# Arabidopsis thaliana GDSL esterase/lipase At3g05180 (At3g05180)

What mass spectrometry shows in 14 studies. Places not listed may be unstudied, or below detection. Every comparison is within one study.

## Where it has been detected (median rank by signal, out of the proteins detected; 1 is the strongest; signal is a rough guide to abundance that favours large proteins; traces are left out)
- seed	#2700 of 7800 (1 study)
- shoot	#2800 of 5200 (2 studies, 2500 to 3000)
- seedling	#3300 of 6100 (3 studies, 2200 to 4300)
- whole plant	#3100 of 4600 (3 studies, 2600 to 4700)

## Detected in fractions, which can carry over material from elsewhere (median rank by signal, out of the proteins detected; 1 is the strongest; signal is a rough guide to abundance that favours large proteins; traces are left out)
- leaf, apoplastic fluid	#99 of 1300 (1 study)
- leaf apoplast, apoplastic fluid (Arabidopsis thaliana with Albugo candida)	#130 of 2000 (1 study)
- leaf apoplast, apoplastic fluid	#130 of 1400 (2 studies, 120 to 130)
- leaf apoplast, apoplastic fluid (Arabidopsis thaliana with Albugo laibachii)	#200 of 2000 (1 study)
- seed, polysomes	#580 of 6400 (1 study)
- seed, monosomes	#1000 of 5900 (1 study)

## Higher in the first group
- apoplastic cell wall-associated proteins extracted with CaCl2 from rosettes of Arabidopsis thaliana accession Col-0; cold acclimation vs non-acclimated: 1.6x (n=4)
- seeds of Arabidopsis thaliana accession Cvi-0 vs seeds of Arabidopsis thaliana accession Col-0; Cvi-0 vs Col-0, imbibed seeds, monosomal fraction: 3.5x (n=3)

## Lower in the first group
- Arabidopsis thaliana Col-0 plants; carbon starvation vs control with carbon: 2.8x (n=4)
- Arabidopsis thaliana plants; carbon starvation vs control with carbon, in atg5 knockout: 1.7x (n=4)
- Arabidopsis thaliana plants; nitrogen starvation vs control with nitrogen, in atg5 knockout: 2x (n=4)